## Proteome of wild-type Escherichia coli BW25113 in stationary phase in Mueller Hinton broth [1-282 of 2546]

Wild-type Escherichia coli K-12 strain BW25113 was grown aerobically in Mueller Hinton broth to high density in stationary phase. Whole-cell lysates were precipitated with trichloroacetic acid, digested with trypsin and measured by label-free data-independent acquisition. Stationary phase is when nutrients run out and the RpoS-driven general stress response takes over from growth.

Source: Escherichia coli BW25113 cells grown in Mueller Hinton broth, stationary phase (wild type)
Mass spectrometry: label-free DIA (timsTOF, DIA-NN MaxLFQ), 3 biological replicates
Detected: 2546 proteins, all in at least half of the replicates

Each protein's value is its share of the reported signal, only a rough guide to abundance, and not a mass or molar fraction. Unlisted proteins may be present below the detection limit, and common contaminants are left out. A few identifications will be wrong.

gene	name	share (%)
rbsB	Ribose import binding protein RbsB	2
tnaA	Tryptophanase	1.6
aceA	Isocitrate lyase	1.5
acpP	Acyl carrier protein	1.5
tufA/tufB	Elongation factor Tu 1	1.3
dps	DNA protection during starvation protein	1.3
fliC	Flagellin	1.2
gadB	Glutamate decarboxylase beta	1.1
ompA	Outer membrane protein A	0.99
ompF	Outer membrane porin F	0.97
groEL	Chaperonin GroEL	0.96
ompC	Outer membrane porin C	0.96
rplL	Large ribosomal subunit protein bL12	0.95
pflB	Formate acetyltransferase 1	0.9
grcA	Autonomous glycyl radical cofactor	0.88
ahpC	Alkyl hydroperoxide reductase C	0.82
aceB	Malate synthase A	0.78
dnaK	Chaperone protein DnaK	0.76
hupA	DNA-binding protein HU-alpha	0.76
dppA	Dipeptide-binding protein	0.75
oppA	Periplasmic oligopeptide-binding protein OppA	0.74
gapA	Glyceraldehyde-3-phosphate dehydrogenase A	0.73
hns	DNA-binding protein H-NS	0.66
groES	Co-chaperonin GroES	0.62
gatZ	D-tagatose-1,6-bisphosphate aldolase subunit GatZ	0.58
malE	Maltose/maltodextrin-binding periplasmic protein	0.57
gatY	D-tagatose-1,6-bisphosphate aldolase subunit GatY	0.57
slp	Outer membrane protein Slp	0.57
mdh	Malate dehydrogenase	0.56
rpsC	Small ribosomal subunit protein uS3	0.53
lpp	Major outer membrane lipoprotein Lpp	0.52
icd	Isocitrate dehydrogenase [NADP]	0.5
tpx	Thiol peroxidase	0.5
kbp	Potassium binding protein Kbp	0.49
eno	Enolase	0.49
sucC	Succinate--CoA ligase [ADP-forming] subunit beta	0.49
sucD	Succinate--CoA ligase [ADP-forming] subunit alpha	0.47
aceE	Pyruvate dehydrogenase E1 component	0.47
osmY	Osmotically-inducible protein Y	0.47
rpsJ	Small ribosomal subunit protein uS10	0.46
yjbJ	UPF0337 protein YjbJ	0.44
pgk	Phosphoglycerate kinase	0.44
talB	Transaldolase B	0.43
hdeB	Acid stress chaperone HdeB	0.43
rplQ	Large ribosomal subunit protein bL17	0.4
sucB	Dihydrolipoyllysine-residue succinyltransferase component of 2-oxoglutarate dehydrogenase complex	0.4
crr	PTS system glucose-specific EIIA component	0.39
rplA	Large ribosomal subunit protein uL1	0.39
sodB	Superoxide dismutase [Fe]	0.38
fabB	3-oxoacyl-[acyl-carrier-protein] synthase 1	0.38
mglB	D-galactose/methyl-galactoside binding periplasmic protein MglB	0.38
yfcZ	UPF0381 protein YfcZ	0.37
rpsD	Small ribosomal subunit protein uS4	0.37
gpmA	2,3-bisphosphoglycerate-dependent phosphoglycerate mutase	0.35
yqjD	Uncharacterized protein YqjD	0.35
raiA	Ribosome-associated inhibitor A	0.34
rpsE	Small ribosomal subunit protein uS5	0.34
rplJ	Large ribosomal subunit protein uL10	0.33
rplI	Large ribosomal subunit protein bL9	0.33
ridA	2-iminobutanoate/2-iminopropanoate deaminase	0.33
rbsD	D-ribose pyranase	0.32
wrbA	NAD(P)H dehydrogenase (quinone)	0.32
ppa	Inorganic pyrophosphatase	0.31
tdcF	Putative reactive intermediate deaminase TdcF	0.3
rpsA	Small ribosomal subunit protein bS1	0.3
aspA	Aspartate ammonia-lyase	0.3
gltA	Citrate synthase	0.3
sdhA	Succinate dehydrogenase flavoprotein subunit	0.3
fusA	Elongation factor G	0.29
cydA	Cytochrome bd-I ubiquinol oxidase subunit 1	0.29
rplV	Large ribosomal subunit protein uL22	0.28
rplU	Large ribosomal subunit protein bL21	0.28
pyrB	Aspartate carbamoyltransferase catalytic subunit	0.27
rpmD	Large ribosomal subunit protein uL30	0.27
rplE	Large ribosomal subunit protein uL5	0.26
lpdA	Dihydrolipoyl dehydrogenase	0.26
rplD	Large ribosomal subunit protein uL4	0.26
gadC	Glutamate/gamma-aminobutyrate antiporter	0.25
rpsM	Small ribosomal subunit protein uS13	0.25
rpmB	Large ribosomal subunit protein bL28	0.24
hisC	Histidinol-phosphate aminotransferase	0.24
pckA	Phosphoenolpyruvate carboxykinase (ATP)	0.24
bfr	Bacterioferritin	0.24
pal	Peptidoglycan-associated lipoprotein	0.23
rplX	Large ribosomal subunit protein uL24	0.23
ihfA	Integration host factor subunit alpha	0.23
purA	Adenylosuccinate synthetase	0.23
skp	Chaperone protein Skp	0.23
osmC	Peroxiredoxin OsmC	0.23
rplO	Large ribosomal subunit protein uL15	0.23
rplC	Large ribosomal subunit protein uL3	0.22
rplF	Large ribosomal subunit protein uL6	0.22
rplB	Large ribosomal subunit protein uL2	0.22
rplT	Large ribosomal subunit protein bL20	0.22
deoD	Purine nucleoside phosphorylase DeoD-type	0.22
rpsQ	Small ribosomal subunit protein uS17	0.22
purC	Phosphoribosylaminoimidazole-succinocarboxamide synthase	0.22
gcvH	Glycine cleavage system H protein	0.22
fbaA	Fructose-bisphosphate aldolase class 2	0.22
slyB	Outer membrane lipoprotein SlyB	0.21
rplY	Large ribosomal subunit protein bL25	0.21
rpsG	Small ribosomal subunit protein uS7	0.21
hchA	Protein/nucleic acid deglycase 1	0.21
rpsK	Small ribosomal subunit protein uS11	0.21
rpsR	Small ribosomal subunit protein bS18	0.2
clpB	Chaperone protein ClpB	0.2
acnB	Aconitate hydratase B	0.2
cysK	Cysteine synthase A	0.2
rpsI	Small ribosomal subunit protein uS9	0.2
glyA	Serine hydroxymethyltransferase	0.2
frr	Ribosome-recycling factor	0.2
rplN	Large ribosomal subunit protein uL14	0.2
lysU	Lysine--tRNA ligase, heat inducible	0.2
ndk	Nucleoside diphosphate kinase	0.2
ftnA	Bacterial non-heme ferritin	0.2
rpoA	DNA-directed RNA polymerase subunit alpha	0.19
atpA	ATP synthase subunit alpha	0.19
tsf	Elongation factor Ts	0.19
ompW	Outer membrane protein W	0.19
rpsB	Small ribosomal subunit protein uS2	0.19
adhE	Bifunctional aldehyde-alcohol dehydrogenase AdhE	0.19
tktA	Transketolase 1	0.18
aceF	Dihydrolipoyllysine-residue acetyltransferase component of pyruvate dehydrogenase complex	0.18
rplK	Large ribosomal subunit protein uL11	0.18
rplM	Large ribosomal subunit protein uL13	0.18
hyaB	Hydrogenase-1 large chain	0.18
rplP	Large ribosomal subunit protein uL16	0.18
garR	2-hydroxy-3-oxopropionate reductase	0.18
atpD	ATP synthase subunit beta	0.18
rpsT	Small ribosomal subunit protein bS20	0.18
sufS	Cysteine desulfurase	0.18
gatA	PTS system galactitol-specific EIIA component	0.17
tig	Trigger factor	0.17
elaB	Protein ElaB	0.17
thrS	Threonine--tRNA ligase	0.17
cspC	Cold shock-like protein CspC	0.17
grpE	Protein GrpE	0.17
yajC	Sec translocon accessory complex subunit YajC	0.17
rplR	Large ribosomal subunit protein uL18	0.16
fabI	Enoyl-[acyl-carrier-protein] reductase [NADH] FabI	0.16
ybjP	Uncharacterized lipoprotein YbjP	0.16
katG	Catalase-peroxidase	0.16
gnd	6-phosphogluconate dehydrogenase, decarboxylating	0.16
lysS	Lysine--tRNA ligase	0.16
uspF	Universal stress protein F	0.16
ygiW	Protein YgiW	0.16
pyrI	Aspartate carbamoyltransferase regulatory chain	0.16
tabA	Toxin-antitoxin biofilm protein TabA	0.16
trxA	Thioredoxin 1	0.16
fbaB	Fructose-bisphosphate aldolase class 1	0.16
rpsP	Small ribosomal subunit protein bS16	0.15
aldA	Lactaldehyde dehydrogenase	0.15
adk	Adenylate kinase	0.15
yaeH	UPF0325 protein YaeH	0.15
htpG	Chaperone protein HtpG	0.15
sodA	Superoxide dismutase [Mn]	0.15
hdhA	7alpha-hydroxysteroid dehydrogenase	0.15
rplS	Large ribosomal subunit protein bL19	0.15
rbsK	Ribokinase	0.15
ppsA	Phosphoenolpyruvate synthase	0.15
ppiB	Peptidyl-prolyl cis-trans isomerase B	0.15
tpiA	Triosephosphate isomerase	0.15
aspC	Aspartate aminotransferase	0.15
rpoB	DNA-directed RNA polymerase subunit beta	0.14
rpsS	Small ribosomal subunit protein uS19	0.14
gltI	Glutamate/aspartate import solute-binding protein	0.14
rpsH	Small ribosomal subunit protein uS8	0.14
sucA	2-oxoglutarate dehydrogenase E1 component	0.14
gatB	PTS system galactitol-specific EIIB component	0.14
tnaB	Low affinity tryptophan permease	0.14
secB	Protein-export protein SecB	0.14
pykF	Pyruvate kinase I	0.14
crp	DNA-binding transcriptional dual regulator CRP	0.14
sdhB	Succinate dehydrogenase iron-sulfur subunit	0.14
yibT	Uncharacterized protein YibT	0.13
msyB	Acidic protein MsyB	0.13
trpS	Tryptophan--tRNA ligase	0.13
osmE	Osmotically-inducible putative lipoprotein OsmE	0.13
ybaY	Uncharacterized lipoprotein YbaY	0.13
rpsF	Small ribosomal subunit protein bS6	0.13
galU	UTP--glucose-1-phosphate uridylyltransferase	0.13
yiiM	Protein YiiM	0.13
arcA	Aerobic respiration control protein ArcA	0.13
uspG	Universal stress protein UP12	0.13
rbsC	Ribose import permease protein RbsC	0.12
deoB	Phosphopentomutase	0.12
ompX	Outer membrane protein X	0.12
gcvP	Glycine dehydrogenase (decarboxylating)	0.12
cspE	Cold shock-like protein CspE	0.12
maeB	NADP-dependent malic enzyme	0.12
ycaC	Probable hydrolase YcaC	0.12
gatD	Galactitol 1-phosphate 5-dehydrogenase	0.12
lamB	Maltoporin	0.12
tsr	Methyl-accepting chemotaxis protein I	0.12
prs	Ribose-phosphate pyrophosphokinase	0.11
ydfZ	Putative selenoprotein YdfZ	0.11
rpmC	Large ribosomal subunit protein uL29	0.11
acs	Acetyl-coenzyme A synthetase	0.11
glnA	Glutamine synthetase	0.11
degP	Periplasmic serine endoprotease DegP	0.11
ptsI	Phosphoenolpyruvate-protein phosphotransferase	0.11
rbsA	Ribose import ATP-binding protein RbsA	0.11
rpsO	Small ribosomal subunit protein uS15	0.11
talA	Transaldolase A	0.11
fumA	Fumarate hydratase class I, aerobic	0.11
atpF	ATP synthase subunit b	0.11
gloC	Hydroxyacylglutathione hydrolase GloC	0.1
fabA	3-hydroxydecanoyl-[acyl-carrier-protein] dehydratase	0.1
gcvT	Aminomethyltransferase	0.1
yegP	UPF0339 protein YegP	0.1
ansB	L-asparaginase 2	0.099
araG	Arabinose import ATP-binding protein AraG	0.098
pykA	Pyruvate kinase II	0.098
ydhR	Putative monooxygenase YdhR	0.098
yajG	Uncharacterized lipoprotein YajG	0.098
luxS	S-ribosylhomocysteine lyase	0.097
tktB	Transketolase 2	0.094
yggX	Probable Fe(2+)-trafficking protein	0.093
eda	KHG/KDPG aldolase	0.093
ssb	Single-stranded DNA-binding protein	0.093
tdh	L-threonine 3-dehydrogenase	0.092
udp	Uridine phosphorylase	0.091
fldA	Flavodoxin 1	0.091
glnH	Glutamine-binding periplasmic protein	0.091
leuS	Leucine--tRNA ligase	0.091
atpE	ATP synthase subunit c	0.091
agp	Glucose-1-phosphatase	0.09
glyS	Glycine--tRNA ligase beta subunit	0.09
yajQ	Nucleotide-binding protein YajQ	0.09
ybeL	Uncharacterized protein YbeL	0.09
tcyJ	L-cystine-binding protein TcyJ	0.089
sspA	Stringent starvation protein A	0.089
speB	Agmatinase	0.089
narG	Respiratory nitrate reductase 1 alpha chain	0.088
mgtA	Magnesium-transporting ATPase, P-type 1	0.088
hldD	ADP-L-glycero-D-manno-heptose-6-epimerase	0.088
tar	Methyl-accepting chemotaxis protein II	0.087
asd	Aspartate-semialdehyde dehydrogenase	0.087
rpoC	DNA-directed RNA polymerase subunit beta'	0.086
yahO	Uncharacterized protein YahO	0.086
cydB	Cytochrome bd-I ubiquinol oxidase subunit 2	0.085
rpiA	Ribose-5-phosphate isomerase A	0.085
dcuA	C4-dicarboxylate transporter DcuA	0.085
rho	Transcription termination factor Rho	0.085
pepD	Cytosol non-specific dipeptidase	0.084
kbl	2-amino-3-ketobutyrate coenzyme A ligase	0.083
rpsN	Small ribosomal subunit protein uS14	0.083
hupB	DNA-binding protein HU-beta	0.083
rpmE	Large ribosomal subunit protein bL31	0.082
yeaG	Serine/threonine kinase YeaG	0.082
acnA	Aconitate hydratase A	0.08
recA	Protein RecA	0.08
gmhA	Phosphoheptose isomerase	0.08
fabG	3-oxoacyl-[acyl-carrier-protein] reductase FabG	0.08
yahK	Aldehyde reductase YahK	0.079
atpG	ATP synthase gamma chain	0.079
pepN	Aminopeptidase N	0.079
upp	Uracil phosphoribosyltransferase	0.078
puuA	Gamma-glutamylputrescine synthetase PuuA	0.078
minD	Septum site-determining protein MinD	0.078
rpmF	Large ribosomal subunit protein bL32	0.078
ribE	6,7-dimethyl-8-ribityllumazine synthase	0.078
putA	Bifunctional protein PutA	0.078
lsrB	Autoinducer 2-binding protein LsrB	0.077
hslU	ATP-dependent protease ATPase subunit HslU	0.076
hfq	RNA-binding protein Hfq	0.076
ygiN	Probable quinol monooxygenase YgiN	0.076
efp	Elongation factor P	0.075
yccJ	Uncharacterized protein YccJ	0.075
hslV	ATP-dependent protease subunit HslV	0.075
rpmG	Large ribosomal subunit protein bL33	0.075
pgi	Glucose-6-phosphate isomerase	0.075
gabT	4-aminobutyrate aminotransferase GabT	0.074
tdcE	PFL-like enzyme TdcE	0.074
proS	Proline--tRNA ligase	0.074
ihfB	Integration host factor subunit beta	0.073
grxD	Glutaredoxin 4	0.073
asnS	Asparagine--tRNA ligase	0.071
poxB	Pyruvate dehydrogenase [ubiquinone]	0.071
ygfZ	tRNA-modifying protein YgfZ	0.071
panB	3-methyl-2-oxobutanoate hydroxymethyltransferase	0.071
fur	Ferric uptake regulation protein	0.07

Starvation and stress proteins rank highly, including the DNA-protecting ferritin Dps, the acid-stress proteins GadB and HdeB, OsmY, and tryptophanase. The glyoxylate shunt enzymes isocitrate lyase and malate synthase A are abundant, as are periplasmic binding proteins for ribose, dipeptides, oligopeptides and maltose. Ribosomal proteins and elongation factor Tu rank lower than in growing cells.